**Tiglylglycine**

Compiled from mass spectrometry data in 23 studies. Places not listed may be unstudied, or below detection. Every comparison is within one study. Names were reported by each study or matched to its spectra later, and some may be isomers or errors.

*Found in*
  blood serum (Mus musculus): 8 studies
  urine (Homo sapiens): 5 studies
  blood plasma (Mus musculus): 2 studies
  urine (Mus musculus): 2 studies
  urine (Mus musculus with Clostridium sporogenes): 2 studies
  blood serum (Homo sapiens): 1 study
  cerebrospinal fluid (Homo sapiens): 1 study
  blood plasma (Homo sapiens): 1 study
  urine (Mus musculus with Bacteroides thetaiotaomicron with Collinsella aerofaciens with Eubacterium rectale with Parabacteroides distasonis with Edwardsiella tarda): 1 study
  urine (Mus musculus with Bacteroides thetaiotaomicron with Collinsella aerofaciens with Eubacterium rectale with Parabacteroides distasonis with Edwardsiella tarda with Clostridium sporogenes): 1 study
  urine (Mus musculus with Bacteroides thetaiotaomicron): 1 study
  urine (Mus musculus with Citrobacter portucalensis): 1 study
  blood serum (Mus musculus with Citrobacter portucalensis): 1 study
  blood plasma (Mus musculus with Plasmodium chabaudi): 1 study
  fruit (Phoenix dactylifera): 1 study
  blood plasma (Rattus norvegicus): 1 study

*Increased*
  plasma of young adult volunteers | immediately after 90-minute run vs before run | 2.5-fold (n=19)
  plasma of young adult volunteers | 60 min after 90-minute run vs before run | 1.7-fold (n=19)
  serum of mice | 8% hypoxia for 2 days vs normoxia | 2.1-fold (n=8)

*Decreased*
  serum of adult male C57BL/6J mice | antibiotic cocktail vs normal drinking water, both exposed to air | 2.6-fold (n=7)
  urine of adult male Swiss Webster mice | conventional microbiota vs germ-free | 1.6-fold (n=3)